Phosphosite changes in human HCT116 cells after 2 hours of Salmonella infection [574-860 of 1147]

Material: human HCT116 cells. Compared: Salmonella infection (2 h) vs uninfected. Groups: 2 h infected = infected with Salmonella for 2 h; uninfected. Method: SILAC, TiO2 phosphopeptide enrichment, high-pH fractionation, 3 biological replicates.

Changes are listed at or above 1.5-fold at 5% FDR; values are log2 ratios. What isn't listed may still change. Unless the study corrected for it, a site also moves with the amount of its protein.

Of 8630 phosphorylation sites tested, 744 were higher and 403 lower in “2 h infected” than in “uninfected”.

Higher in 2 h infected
Neurobeachin-like protein 2 (NBEAL2 S2739) [Q6ZNJ1]: +1.1, 3/3 agree; Histone lysine demethylase PHF8 (PHF8 S1021) [Q9UPP1]: +1.1, 3/3 agree; Prostaglandin E synthase 2 (PTGES2 S95) [Q9H7Z7]: +1.1, 2/2 agree; Nuclear receptor subfamily 2 group C member 1 (NR2C1 S215) [P13056]: +1.1, 3/3 agree; Sorting nexin-2 (SNX2 S119) [O60749]: +1.1, 2/2 agree; Tight junction protein ZO-1 (TJP1 S402) [Q07157]: +1.1, 2/2 agree; Nuclear pore complex protein Nup98-Nup96 (NUP98 S1018) [P52948]: +1.1, 2/2 agree; Serine/threonine-protein kinase 10 (STK10 S454) [O94804]: +1.1, 3/3 agree; Homeobox protein cut-like 1 (CUX1 S1296) [P39880-6]: +1.1, 3/3 agree; WD repeat-containing protein 62 (WDR62 S1144) [O43379]: +1.1, 2/2 agree; Neurabin-2 (PPP1R9B S100) [Q96SB3]: +1.1, 3/3 agree; 182 kDa tankyrase-1-binding protein (TNKS1BP1 S1029) [Q9C0C2]: +1.1, 3/3 agree; Microtubule-associated protein 4 (MAP4 S510) [P27816]: +1.1, 3/3 agree; Sorting nexin-2 (SNX2 S117) [O60749]: +1.1, 3/3 agree; AP2-associated protein kinase 1 (AAK1 S652) [Q2M2I8]: +1.1, 3/3 agree; A-kinase anchor protein 12 (AKAP12 S483) [Q02952]: +1.1, 2/2 agree; Small ribosomal subunit protein eS6 (RPS6 S242) [P62753]: +1.1, 3/3 agree; A-kinase anchor protein 12 (AKAP12 S554) [Q02952]: +1.1, 3/3 agree; Sodium-coupled neutral amino acid transporter 2 (SLC38A2 S55) [Q96QD8]: +1.1, 3/3 agree; DnaJ homolog subfamily C member 2 (DNAJC2 S47) [Q99543]: +1.1, 3/3 agree.
Transforming acidic coiled-coil-containing protein 2 (TACC2 S2512) [O95359]: +1.1, 2/2 agree; Rho guanine nucleotide exchange factor 7 (ARHGEF7 S703) [Q14155]: +1.1, 3/3 agree; Zinc finger protein 507 (ZNF507 S404) [Q8TCN5]: +1.1, 2/2 agree; Transforming acidic coiled-coil-containing protein 1 (TACC1 S153) [O75410]: +1.1, 2/2 agree; Ral GTPase-activating protein subunit alpha-1 (RALGAPA1 T754) [Q6GYQ0]: +1.1, 2/2 agree; Krueppel-like factor 2 (KLF2 T244) [Q9Y5W3]: +1.1, 2/2 agree; Matrin-3 (MATR3 S188) [P43243]: +1.1, 3/3 agree; TBC1 domain family member 10B (TBC1D10B S707) [Q4KMP7]: +1.1, 2/2 agree; Oxysterol-binding protein-related protein 11 (OSBPL11 S174) [Q9BXB4]: +1.1, 2/2 agree; Kinase D-interacting substrate of 220 kDa (KIDINS220 T1684) [Q9ULH0]: +1.1, 2/2 agree; Kinase D-interacting substrate of 220 kDa (KIDINS220 T1682) [Q9ULH0]: +1.1, 2/2 agree; GTPase-activating protein and VPS9 domain-containing protein 1 (GAPVD1 S902) [Q14C86]: +1.1, 3/3 agree; Synaptotagmin-like protein 4 (SYTL4 S488) [Q96C24]: +1.1, 2/2 agree; Nuclear pore complex protein Nup133 (NUP133 S45) [Q8WUM0]: +1.1, 3/3 agree; ARF GTPase-activating protein GIT2 (GIT2 S514) [Q14161]: +1.1, 2/2 agree; Forkhead box protein O3 (FOXO3 S439) [O43524]: +1.1, 2/2 agree; FERM domain-containing protein 5 (FRMD5 T466) [Q7Z6J6]: +1.1, 3/3 agree; FH1/FH2 domain-containing protein 1 (FHOD1 S367) [Q9Y613]: +1.1, 3/3 agree; Pleckstrin homology domain-containing family A member 1 (PLEKHA1 S380) [Q9HB21]: +1.1, 2/2 agree; Rho GTPase-activating protein 1 (ARHGAP1 S49) [Q07960]: +1.1, 3/3 agree.
B-cell CLL/lymphoma 9-like protein (BCL9L S118) [Q86UU0]: +1.1, 3/3 agree; Histone H1.10 (H1-10 S2) [Q92522]: +1.1, 2/2 agree; Protein kinase C and casein kinase substrate in neurons protein 3 (PACSIN3 S319) [Q9UKS6]: +1.1, 3/3 agree; Ubiquitin conjugation factor E4 B (UBE4B S31) [O95155]: +1.1, 2/2 agree; Ligand-dependent nuclear receptor-interacting factor 1 (LRIF1 S386) [Q5T3J3]: +1.1, 3/3 agree; RalBP1-associated Eps domain-containing protein 1 (REPS1 S736) [Q96D71]: +1.1, 2/2 agree; Huntingtin (HTT S1864) [P42858]: +1.1, 2/2 agree; Fatty aldehyde dehydrogenase (ALDH3A2 S293) [P51648]: +1.1, 2/2 agree; Keratin, type I cytoskeletal 18 (KRT18 S305) [P05783]: +1.1, 2/2 agree; Transforming acidic coiled-coil-containing protein 3 (TACC3 T315) [Q9Y6A5]: +1.1, 2/2 agree; Coilin (COIL S487) [P38432]: +1.0, 2/2 agree; Eukaryotic translation initiation factor 4 gamma 3 (EIF4G3 S230) [O43432]: +1.0, 3/3 agree; Mitotic interactor and substrate of PLK1 (MISP S543) [Q8IVT2]: +1.0, 3/3 agree; Oxysterol-binding protein 1 (OSBP S389) [P22059]: +1.0, 3/3 agree; Oxysterol-binding protein 1 (OSBP S385) [P22059]: +1.0, 3/3 agree; PTB domain-containing engulfment adapter protein 1 (GULP1 S211) [Q9UBP9]: +1.0, 2/2 agree; Pinin (PNN S694) [Q9H307]: +1.0, 2/2 agree; Probable helicase senataxin (SETX T2474) [Q7Z333]: +1.0, 2/2 agree; ETS-related transcription factor Elf-2 (ELF2 S424) [Q15723]: +1.0, 2/2 agree; Tyrosine-protein phosphatase non-receptor type (PTPN2 S298) [P17706]: +1.0, 2/2 agree.
Rho guanine nucleotide exchange factor 2 (ARHGEF2 S645) [Q92974]: +1.0, 3/3 agree; Cytospin-A (SPECC1L T865) [Q69YQ0]: +1.0, 2/2 agree; Sorting nexin-27 (SNX27 S51) [Q96L92]: +1.0, 2/2 agree; Centrosomal protein of 131 kDa (CEP131 S47) [Q9UPN4]: +1.0, 3/3 agree; Galectin (LGALSL S25) [Q3ZCW2]: +1.0, 2/2 agree; Nuclear-interacting partner of ALK (ZC3HC1 T333) [Q86WB0]: +1.0, 2/2 agree; Apoptosis-stimulating of p53 protein 2 (TP53BP2 S556) [Q13625]: +1.0, 3/3 agree; Disks large homolog 1 (DLG1 S158) [Q12959]: +1.0, 2/2 agree; BRI3-binding protein (BRI3BP S248) [Q8WY22]: +1.0, 2/2 agree; A-kinase anchor protein 12 (AKAP12 T1116) [Q02952]: +1.0, 3/3 agree; Small ribosomal subunit protein eS6 (RPS6 S235) [P62753]: +1.0, 3/3 agree; Zinc finger protein 592 (ZNF592 S78) [Q92610]: +1.0, 2/2 agree; Zinc finger FYVE domain-containing protein 16 (ZFYVE16 S939) [Q7Z3T8]: +1.0, 3/3 agree; Polynucleotide 5'-hydroxyl-kinase NOL9 (NOL9 S487) [Q5SY16]: +1.0, 3/3 agree; Dystrobrevin (DTNB S608) [O60941]: +1.0, 2/2 agree; Bromodomain and WD repeat-containing protein 1 (BRWD1 S696) [Q9NSI6]: +1.0, 2/2 agree; E3 ubiquitin-protein ligase HUWE1 (HUWE1 T2889) [Q7Z6Z7]: +1.0, 2/2 agree; Protein Shroom2 (SHROOM2 S193) [Q13796]: +1.0, 2/2 agree; Ubiquitin carboxyl-terminal hydrolase CYLD (CYLD S418) [Q9NQC7]: +1.0, 2/2 agree; Secretory carrier-associated membrane protein 3 (SCAMP3 S76) [O14828]: +1.0, 2/2 agree.
Small ribosomal subunit protein eS6 (RPS6 S240) [P62753]: +1.0, 3/3 agree; Cyclic AMP-dependent transcription factor ATF-2 (ATF2 T69 and/or T71) [P15336]: +1.0, 3/3 agree; PHD finger protein 3 (PHF3 S1925) [Q92576]: +1.0, 3/3 agree; 182 kDa tankyrase-1-binding protein (TNKS1BP1 S1473) [Q9C0C2]: +1.0, 2/2 agree; Rho guanine nucleotide exchange factor 12 (ARHGEF12 S1176) [Q9NZN5]: +1.0, 2/2 agree; Plakophilin-3 (PKP3 S93 and/or S95) [Q9Y446]: +1.0, 2/2 agree; Large ribosomal subunit protein eL34 (RPL34 S12) [P49207]: +1.0, 3/3 agree; Protein HIRA (HIRA S661) [P54198]: +1.0, 3/3 agree; Leucine-rich repeat-containing protein 1 (LRRC1 S456) [Q9BTT6]: +1.0, 3/3 agree; Inositol hexakisphosphate and diphosphoinositol-pentakisphosphate kinase 1 (PPIP5K1 S987) [Q6PFW1]: +1.0, 3/3 agree; Microtubule-associated protein 1B (MAP1B S1154) [P46821]: +1.0, 2/2 agree; LIM domain-containing protein 1 (LIMD1 S316) [Q9UGP4]: +1.0, 3/3 agree; Zinc finger CCCH domain-containing protein 11A (ZC3H11A S108) [O75152]: +1.0, 3/3 agree; UV excision repair protein RAD23 homolog A (RAD23A S123) [P54725]: +1.0, 2/2 agree; Uncharacterized protein KIAA1671 (KIAA1671 S749) [Q9BY89]: +1.0, 3/3 agree; UBX domain-containing protein 7 (UBXN7 S280) [O94888]: +1.0, 3/3 agree; Microtubule-associated protein 1B (MAP1B S1779) [P46821]: +1.0, 3/3 agree; Band 4.1-like protein 5 (EPB41L5 S418) [Q9HCM4]: +1.0, 2/2 agree; Caldesmon (CALD1 S129) [Q05682]: +1.0, 2/2 agree; Sentrin-specific protease 2 (SENP2 S344) [Q9HC62]: +1.0, 3/3 agree.
Mediator of RNA polymerase II transcription subunit 24 (MED24 S862) [O75448]: +1.0, 3/3 agree; Importin subunit alpha-1 (KPNA2 S490) [P52292]: +1.0, 3/3 agree; Eukaryotic translation initiation factor 4 gamma 3 (EIF4G3 S232) [O43432]: +1.0, 3/3 agree; Death-inducer obliterator 1 (DIDO1 S1456) [Q9BTC0]: +1.0, 3/3 agree; Serine/Arginine-related protein 53 (RSRC1 S5 and/or S6) [Q96IZ7]: +1.0, 2/2 agree; Microtubule-associated serine/threonine-protein kinase 3 (MAST3 S847) [O60307]: +1.0, 3/3 agree; mRNA decay activator protein ZFP36L1 (ZFP36L1 S92) [Q07352]: +1.0, 3/3 agree; Microtubule-associated protein 4 (MAP4 S14) [P27816]: +1.0, 3/3 agree; Zinc transporter ZIP6 (SLC39A6 S478) [Q13433]: +1.0, 3/3 agree; SLIT-ROBO Rho GTPase-activating protein 1 (SRGAP1 S940) [Q7Z6B7]: +1.0, 3/3 agree; Rhomboid-related protein 4 (RHBDD1 S314) [Q8TEB9]: +1.0, 2/2 agree; Kinetochore-associated protein DSN1 homolog (DSN1 S28) [Q9H410]: +1.0, 2/2 agree; Formin-binding protein 4 (FNBP4 S116) [Q8N3X1]: +1.0, 2/2 agree; Calmodulin-regulated spectrin-associated protein 3 (CAMSAP3 S487) [Q9P1Y5]: +1.0, 2/2 agree; Microtubule-associated protein 2 (MAP2 S1790) [P11137]: +1.0, 3/3 agree; BLOC-1-related complex subunit 6 (BORCS6 T196) [Q96GS4]: +1.0, 3/3 agree; Capping protein, Arp2/3 and myosin-I linker protein 2 (CARMIL2 S1362) [Q6F5E8]: +0.9, 2/2 agree; Rho GTPase-activating protein 17 (ARHGAP17 S484) [Q68EM7]: +0.9, 3/3 agree; Centromere protein F (CENPF S3054) [P49454]: +0.9, 3/3 agree; DNA ligase (LIG1 S66) [P18858]: +0.9, 3/3 agree.
Centrosomal protein of 170 kDa (CEP170 S881) [Q5SW79]: +0.9, 3/3 agree; Shootin-1 (SHTN1 S494) [A0MZ66]: +0.9, 3/3 agree; Myeloid leukemia factor 1 (MLF1 S34) [P58340]: +0.9, 2/2 agree; Cleavage and polyadenylation specificity factor subunit 1 (CPSF1 S766) [Q10570]: +0.9, 2/2 agree; Microtubule-associated protein 2 (MAP2 S1555) [P11137]: +0.9, 3/3 agree; Poly (ADP-ribose) polymerase family, member 12, isoform CRA_a (PARP12 S263) [Q9H0J9]: +0.9, 2/2 agree; Regulation of nuclear pre-mRNA domain-containing protein 2 (RPRD2 S1099) [Q5VT52]: +0.9, 3/3 agree; Vacuolar protein sorting-associated protein 26B (VPS26B S302) [Q4G0F5]: +0.9, 3/3 agree; Ubiquitin carboxyl-terminal hydrolase 34 (USP34 S3358) [Q70CQ2]: +0.9, 2/2 agree; FMR1-interacting protein NUFIP2 (NUFIP2 S652) [Q7Z417]: +0.9, 2/2 agree; CTD small phosphatase-like protein 2 (CTDSPL2 S9) [Q05D32]: +0.9, 3/3 agree; Solute carrier organic anion transporter family member 4A1 (SLCO4A1 S46) [Q96BD0]: +0.9, 2/2 agree; Solute carrier organic anion transporter family member 4A1 (SLCO4A1 S50) [Q96BD0]: +0.9, 2/2 agree; Dynamin-binding protein (DNMBP S1005) [Q6XZF7]: +0.9, 3/3 agree; Jupiter microtubule associated homolog 1 (JPT1 S31) [Q9UK76]: +0.9, 2/2 agree; Prelamin-A/C (LMNA S282) [P02545]: +0.9, 2/2 agree; Hsp70-binding protein 1 (HSPBP1 S351) [Q9NZL4]: +0.9, 3/3 agree; TBC1 domain family member 4 (TBC1D4 S757) [O60343]: +0.9, 3/3 agree; Neuron navigator 1 (NAV1 S541) [Q8NEY1]: +0.9, 3/3 agree; Dual specificity protein kinase TTK (TTK S281) [P33981]: +0.9, 2/2 agree.
Rho GTPase-activating protein 29 (ARHGAP29 S949) [Q52LW3]: +0.9, 3/3 agree; Nuclear pore complex protein Nup98-Nup96 (NUP98 S1060) [P52948]: +0.9, 3/3 agree; Oxysterol-binding protein-related protein 3 (OSBPL3 S437) [Q9H4L5]: +0.9, 3/3 agree; Tripartite motif-containing protein 5 (TRIM5 S86) [Q9C035]: +0.9, 3/3 agree; Uncharacterized protein C1orf198 (C1orf198 S289) [Q9H425]: +0.9, 3/3 agree; Insulin receptor substrate 1 (IRS1 S531) [P35568]: +0.9, 3/3 agree; TBC1 domain family member 4 (TBC1D4 T642) [O60343]: +0.9, 3/3 agree; Arf-GAP domain and FG repeat-containing protein 1 (AGFG1 S293) [P52594]: +0.9, 3/3 agree; Nuclear-interacting partner of ALK (ZC3HC1 S338) [Q86WB0]: +0.9, 3/3 agree; Autophagy-related protein 2 homolog B (ATG2B S497) [Q96BY7]: +0.9, 2/2 agree; T-complex protein 1 subunit beta (CCT2 S3) [P78371]: +0.9, 3/3 agree; Solute carrier family 2, facilitated glucose transporter member 1 (SLC2A1 S465) [P11166]: +0.9, 2/2 agree; Serine/threonine-protein kinase OSR1 (OXSR1 S324) [O95747]: +0.9, 3/3 agree; Oxysterol-binding protein-related protein 9 (OSBPL9 S324) [Q96SU4]: +0.9, 2/2 agree; FERM domain-containing protein 5 (FRMD5 S396) [Q7Z6J6]: +0.9, 2/2 agree; Ubiquitin carboxyl-terminal hydrolase (USP32 T1326) [Q8NFA0]: +0.9, 2/2 agree; HAUS augmin-like complex subunit 6 (HAUS6 T584) [Q7Z4H7]: +0.9, 3/3 agree; Pleckstrin-2 (PLEK2 S120) [Q9NYT0]: +0.9, 3/3 agree; Mitogen-activated protein kinase kinase kinase kinase (MAP4K3 S329) [Q8IVH8]: +0.9, 3/3 agree; Protein 4.1 (EPB41 S664) [P11171]: +0.9, 3/3 agree.
RAB6A-GEF complex partner protein 1 (RIC1 S1017) [Q4ADV7]: +0.9, 3/3 agree; Arf-GAP domain and FG repeat-containing protein 1 (AGFG1 S162) [P52594]: +0.9, 2/2 agree; Rho GTPase-activating protein 1 (ARHGAP1 S50) [Q07960]: +0.9, 3/3 agree; TRAF family member-associated NF-kappa-B activator (TANK S208) [Q92844]: +0.9, 3/3 agree; DmX-like protein 1 (DMXL1 S574) [Q9Y485]: +0.9, 3/3 agree; Chromobox protein homolog 8 (CBX8 S256) [Q9HC52]: +0.9, 2/2 agree; RNA-binding protein 12B (RBM12B S499) [Q8IXT5]: +0.9, 3/3 agree; Cyclic AMP-dependent transcription factor ATF-2 (ATF2 S112) [P15336]: +0.9, 2/2 agree; Zinc finger CCCH domain-containing protein 11A (ZC3H11A S761) [O75152]: +0.9, 3/3 agree; Rho GTPase-activating protein 21 (ARHGAP21 S1669) [Q5T5U3]: +0.9, 3/3 agree.

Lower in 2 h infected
Cyclin-L1 (CCNL1 S341) [Q9UK58]: -0.9, 3/3 agree; BCAS3 microtubule associated cell migration factor (BCAS3 S570) [Q9H6U6]: -0.9, 3/3 agree; PABIR family member 2 (PABIR2 S141) [Q7Z309]: -0.9, 3/3 agree; MKI67 FHA domain-interacting nucleolar phosphoprotein (NIFK T223) [Q9BYG3]: -0.9, 3/3 agree; PDZ domain-containing protein GIPC1 (GIPC1 T242) [O14908]: -0.9, 3/3 agree; NHS-like protein 3 (NHSL3 S862) [Q9P206]: -0.9, 3/3 agree; NHS-like protein 3 (NHSL3 S858) [Q9P206]: -0.9, 3/3 agree; SUZ RNA-binding domain-containing (SZRD1 S37) [Q7Z422]: -0.9, 3/3 agree; Leucine-rich repeat flightless-interacting protein 1 (LRRFIP1 S766) [Q32MZ4]: -0.9, 3/3 agree; Lamina-associated polypeptide 2, isoform alpha (TMPO S159) [P42166]: -0.9, 3/3 agree; FERM, RhoGEF and pleckstrin domain-containing protein 1 (FARP1 S427) [Q9Y4F1]: -0.9, 3/3 agree; U3 small nucleolar RNA-associated protein 14 homolog A (UTP14A S569) [Q9BVJ6]: -0.9, 3/3 agree; Neuroblast differentiation-associated protein AHNAK (AHNAK S41) [Q09666]: -0.9, 3/3 agree; Putative Polycomb group protein ASXL2 (ASXL2 S562) [Q76L83]: -0.9, 3/3 agree; WW domain-containing transcription regulator protein 1 (WWTR1 S105) [Q9GZV5]: -0.9, 3/3 agree; Protein LYRIC (MTDH S494) [Q86UE4]: -0.9, 3/3 agree; Septin-9 (SEPTIN9 T142) [Q9UHD8]: -0.9, 3/3 agree; Nucleosome-remodeling factor subunit BPTF (BPTF S2471) [Q12830]: -0.9, 3/3 agree; DNA topoisomerase 2-alpha (TOP2A S1213) [P11388]: -0.9, 3/3 agree; Eukaryotic translation initiation factor 4 gamma 1 (EIF4G1 S1231) [Q04637]: -0.9, 3/3 agree; Serine/threonine-protein kinase MARK2 (MARK2 S619) [Q7KZI7]: -0.9, 3/3 agree; 5'-3' exoribonuclease 2 (XRN2 S678) [Q9H0D6]: -0.9, 3/3 agree; Proliferation marker protein Ki-67 (MKI67 S579) [P46013]: -0.9, 3/3 agree; Synergin gamma (SYNRG S919) [Q9UMZ2]: -0.9, 3/3 agree; Origin recognition complex subunit 2 (ORC2 T226) [Q13416]: -0.9, 3/3 agree; YEATS domain-containing protein 2 (YEATS2 S447) [Q9ULM3]: -0.9, 3/3 agree; ORC ubiquitin ligase 1 (OBI1 S719) [Q5W0B1]: -0.9, 3/3 agree; PDZ domain-containing protein GIPC1 (GIPC1 T238) [O14908]: -0.9, 3/3 agree.
Centrosomal protein of 131 kDa (CEP131 S105) [Q9UPN4]: -0.9, 3/3 agree; Origin recognition complex subunit 6 (ORC6 T195) [Q9Y5N6]: -0.9, 3/3 agree; Protein scribble homolog (SCRIB S1279) [Q14160]: -0.9, 3/3 agree; Myb-binding protein 1A (MYBBP1A S1308) [Q9BQG0]: -0.9, 3/3 agree; NOP protein chaperone 1 (C12orf45 S178) [A0A087WT30]: -0.9, 3/3 agree; Zinc finger protein 609 (ZNF609 T746) [O15014]: -0.9, 3/3 agree; Neuroblast differentiation-associated protein AHNAK (AHNAK S5400) [Q09666]: -0.9, 3/3 agree; Eukaryotic initiation factor 4A-III (EIF4A3 S12) [P38919]: -0.9, 3/3 agree; Deoxynucleotidyltransferase terminal-interacting protein 2 (DNTTIP2 S434) [Q5QJE6]: -0.9, 3/3 agree; Histone H1.4 (H1-4 S36) [P10412]: -0.9, 3/3 agree; Pleckstrin homology-like domain family A member 2 (PHLDA2 S42) [Q53GA4]: -0.9, 3/3 agree; SH2 domain-containing adapter protein B (SHB S388) [Q15464]: -0.9, 3/3 agree; Src substrate cortactin (CTTN S405) [Q14247]: -0.9, 3/3 agree; Neuroblast differentiation-associated protein AHNAK (AHNAK S5332) [Q09666]: -0.9, 3/3 agree; La-related protein 1 (LARP1 T782) [Q6PKG0]: -0.9, 3/3 agree; Apoptotic chromatin condensation inducer in the nucleus (ACIN1 S240) [Q9UKV3]: -0.9, 3/3 agree; Centrosomal protein of 170 kDa (CEP170 S1260) [Q5SW79]: -0.9, 3/3 agree; Tuberin (TSC2 S1155) [P49815]: -0.9, 3/3 agree; Hsc70-interacting protein (ST13 S79) [P50502]: -0.9, 3/3 agree; Smoothelin (SMTN S729) [P53814]: -0.9, 3/3 agree; Rho GTPase-activating protein 29 (ARHGAP29 S1144) [Q52LW3]: -0.9, 3/3 agree; Non-structural maintenance of chromosomes element 3 homolog (NSMCE3 S64) [Q96MG7]: -0.9, 3/3 agree; La-related protein 1 (LARP1 T785) [Q6PKG0]: -0.8, 3/3 agree; Alpha-adducin (ADD1 S12) [P35611]: -0.8, 3/3 agree; Zinc finger protein ubi-d4 (DPF2 T176) [Q92785]: -0.8, 3/3 agree; Chromosome-associated kinesin KIF4A (KIF4A T799) [O95239]: -0.8, 3/3 agree; DNA-binding protein inhibitor ID-2 (ID2 S14) [Q02363]: -0.8, 3/3 agree; Proliferation marker protein Ki-67 (MKI67 S2588) [P46013]: -0.8, 3/3 agree.
F-actin-uncapping protein LRRC16A (CARMIL1 S1094) [Q5VZK9]: -0.8, 3/3 agree; DNA repair protein XRCC1 (XRCC1 S241) [P18887]: -0.8, 3/3 agree; Protein ITPRID2 (ITPRID2 T1156) [P28290]: -0.8, 3/3 agree; Protein TASOR 2 (TASOR2 S340) [Q5VWN6]: -0.8, 3/3 agree; Chromobox protein homolog 8 (CBX8 S110) [Q9HC52]: -0.8, 3/3 agree; SH3 domain-binding protein 4 (SH3BP4 S241) [Q9P0V3]: -0.8, 3/3 agree; Bifunctional glutamate/proline--tRNA ligase (EPRS1 S954) [P07814]: -0.8, 3/3 agree; F-BAR domain only protein 2 (FCHO2 T385) [Q0JRZ9]: -0.8, 3/3 agree; Tensin-4 (TNS4 S350) [Q8IZW8]: -0.8, 3/3 agree; Transcription factor BTF3 (BTF3 S201) [P20290]: -0.8, 3/3 agree; Protein CASC3 (CASC3 S363) [O15234]: -0.8, 3/3 agree; E3 ubiquitin-protein ligase RAD18 (RAD18 S103) [Q9NS91]: -0.8, 3/3 agree; Nuclear mitotic apparatus protein 1 (NUMA1 T2000) [Q14980]: -0.8, 3/3 agree; Polyhomeotic-like protein 3 (PHC3 S315) [Q8NDX5]: -0.8, 3/3 agree; Coiled-coil and C2 domain-containing protein 1A (CC2D1A S239) [Q6P1N0]: -0.8, 3/3 agree; Treacle protein (TCOF1 T533) [Q13428]: -0.8, 3/3 agree; Cleavage and polyadenylation specificity factor subunit 4 (CPSF4 S212) [O95639]: -0.8, 3/3 agree; Lamina-associated polypeptide 2, isoforms beta/gamma (TMPO S378) [P42167]: -0.8, 3/3 agree; Tumor necrosis factor receptor superfamily member 21 (TNFRSF21 S541) [O75509]: -0.8, 3/3 agree; BAR/IMD domain-containing adapter protein 2-like 1 (BAIAP2L1 S414) [Q9UHR4]: -0.8, 3/3 agree; Zinc finger CCCH domain-containing protein 11A (ZC3H11A S132) [O75152]: -0.8, 3/3 agree; Eukaryotic translation initiation factor 3 subunit A (EIF3A S584) [Q14152]: -0.8, 3/3 agree; LIM domain kinase 1 (LIMK1 S310) [P53667]: -0.8, 3/3 agree; Eukaryotic translation initiation factor 4 gamma 2 (EIF4G2 T508) [P78344]: -0.8, 3/3 agree; Receptor-type tyrosine-protein phosphatase U (PTPRU S863) [Q92729]: -0.8, 3/3 agree; Serine/threonine-protein kinase MRCK beta (CDC42BPB S1690) [Q9Y5S2]: -0.8, 3/3 agree; Zinc finger protein 638 (ZNF638 S1401) [Q14966]: -0.8, 3/3 agree; Microtubule-associated protein 4 (MAP4 S636) [P27816]: -0.8, 3/3 agree.
Breast cancer metastasis-suppressor 1-like protein (BRMS1L S197) [Q5PSV4]: -0.8, 3/3 agree; Filamin-B (FLNB S1505) [O75369]: -0.8, 3/3 agree; MRG/MORF4L-binding protein (MRGBP S195) [Q9NV56]: -0.7, 3/3 agree; Forkhead box protein K1 (FOXK1 S420) [P85037]: -0.7, 3/3 agree; Guanine nucleotide-binding protein-like 3-like protein (GNL3L S465) [Q9NVN8]: -0.7, 3/3 agree; Nucleolar RNA helicase 2 (DDX21 S71) [Q9NR30]: -0.7, 3/3 agree; Coilin (COIL T303) [P38432]: -0.7, 3/3 agree; Telomere-associated protein RIF1 (RIF1 S2161) [Q5UIP0]: -0.7, 3/3 agree; MAPK-interacting and spindle-stabilizing protein-like (MAPK1IP1L S15) [Q8NDC0]: -0.7, 3/3 agree; F-actin-uncapping protein LRRC16A (CARMIL1 S1261) [Q5VZK9]: -0.7, 3/3 agree; Zinc finger protein AEBP2 (AEBP2 S390) [Q6ZN18]: -0.7, 3/3 agree; Kinesin-like protein KIF20B (KIF20B S1740) [Q96Q89]: -0.7, 3/3 agree; Pericentriolar material 1 protein (PCM1 S110) [Q15154]: -0.7, 3/3 agree; Sister chromatid cohesion protein PDS5 homolog B (PDS5B S1182) [Q9NTI5]: -0.7, 3/3 agree; Drebrin-like protein (DBNL S283) [Q9UJU6]: -0.7, 3/3 agree; E3 ubiquitin-protein ligase HUWE1 (HUWE1 S3127) [Q7Z6Z7]: -0.7, 3/3 agree; Kinesin-like protein KIF13B (KIF13B S1644) [Q9NQT8]: -0.7, 3/3 agree; MAX gene-associated protein (MGA S1195) [Q8IWI9]: -0.7, 3/3 agree; Inflammation and lipid regulator with UBA-like and NBR1-like domains (C6orf106 S141) [Q5TH58]: -0.7, 3/3 agree; Transmembrane protein 185B (FAM11A S155) [B3KY49]: -0.7, 3/3 agree; BLOC-2 complex member HPS5 (HPS5 S563) [Q9UPZ3]: -0.7, 3/3 agree; TRIO and F-actin-binding protein (TRIOBP S1955) [Q9H2D6]: -0.7, 3/3 agree; Pygopus homolog 2 (PYGO2 T302) [Q9BRQ0]: -0.7, 3/3 agree; TRIO and F-actin-binding protein (TRIOBP S2053) [Q9H2D6]: -0.7, 3/3 agree; Drebrin (DBN1 T335) [Q16643]: -0.7, 3/3 agree; Protein FAM83G (FAM83G S760) [A6ND36]: -0.7, 3/3 agree; Epidermal growth factor receptor kinase substrate 8-like protein 2 (EPS8L2 T303) [Q9H6S3]: -0.7, 3/3 agree; U1 small nuclear ribonucleoprotein 70 kDa (SNRNP70 S226) [P08621]: -0.7, 3/3 agree.
Protein DEK (DEK S51) [P35659]: -0.7, 3/3 agree; Cell division cycle 5-like protein (CDC5L T438) [Q99459]: -0.7, 3/3 agree; Smoothelin (SMTN S304) [P53814]: -0.7, 3/3 agree; Vasculin-like protein 1 (GPBP1L1 S292) [Q9HC44]: -0.7, 3/3 agree; Metastasis-associated protein MTA2 (MTA2 S435) [O94776]: -0.6, 3/3 agree.